metK S-adenosylmethionine synthase in Pseudomonas aeruginosa [Q9I5Z0]

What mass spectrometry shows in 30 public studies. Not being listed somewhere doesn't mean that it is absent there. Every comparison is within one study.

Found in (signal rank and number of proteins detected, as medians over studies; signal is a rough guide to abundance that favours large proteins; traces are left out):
- pellicle biofilm; #57 of 1800 (1 study)
- cultured cells (Pseudomonas aeruginosa with Pseudomonas phage WCHPA-P1); #90 of 3400 (1 study)
- intracellular in epithelial cells (Pseudomonas aeruginosa with Homo sapiens); #150 of 4200 (1 study)
- cultured cells (Pseudomonas aeruginosa with Pseudomonas phage phiKZ); #150 of 3000 (2 studies, 83 to 210)
- cultured cells; #150 of 2600 (21 studies, middle half 100 to 170)

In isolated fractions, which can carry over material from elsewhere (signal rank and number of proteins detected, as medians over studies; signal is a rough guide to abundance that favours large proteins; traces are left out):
- cultured cells, culture medium; #51 of 520 (2 studies, 49 to 53)
- cultured cells, soluble fraction; #120 of 2200 (1 study)
- cultured cells, cell surface; #170 of 930 (1 study)
- cultured cells, extracellular vesicles; #410 of 1800 (1 study)

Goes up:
- Pseudomonas aeruginosa clinical isolate LESB58 grown in cation-adjusted Mueller-Hinton broth; piperacillin (4 h) vs untreated 4 h control: 1.5x (n=4)
- Pseudomonas aeruginosa UCBPP-PA14 cells in MOPS minimal medium; 24 h carbon starvation (after nitrogen starvation) vs 48 h nitrogen starvation: 1.6x (n=4)
- Pseudomonas aeruginosa UCBPP-PA14 cells in MOPS minimal medium; nutrient-replete growth vs 48 h nitrogen starvation: 3.8x (n=4)
- Pseudomonas aeruginosa PA14 liquid cultures; 3 h vs 1 h of growth: 1.7x (n=4)

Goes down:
- Pseudomonas aeruginosa PA14 cultures; SsoPox W263I lactonase vs inactive SsoPox 5A8: 2.4x (n=4)
- Pseudomonas aeruginosa PA14 cultures; GcL lactonase vs inactive SsoPox 5A8: 2.1x (n=4)
- Pseudomonas aeruginosa PA14 cultures; SsoPox W263I plus GcL lactonases vs inactive SsoPox 5A8: 1.9x (n=4)
- Pseudomonas aeruginosa clinical isolate LESB58 grown in cation-adjusted Mueller-Hinton broth; carbenicillin (4 h) vs untreated 4 h control: 2.5x (n=4)
- Pseudomonas aeruginosa cultured in LB medium to early stationary phase; oxaborole-resistant mutant 5 vs wild type: 1.9x (n=4)
- Pseudomonas aeruginosa cultured in LB medium to early stationary phase; oxaborole-resistant mutant 7 vs wild type: 2x (n=4)
- Pseudomonas aeruginosa cultured in LB medium to early stationary phase; oxaborole-resistant mutant 10 vs wild type: 1.9x (n=4)
- Pseudomonas aeruginosa cultured in LB medium to early stationary phase; oxaborole-resistant mutant 11 vs wild type: 2.2x (n=4)
- Pseudomonas aeruginosa PAO1 cells; 10 µM D3 vs DMSO: 1.8x (n=4)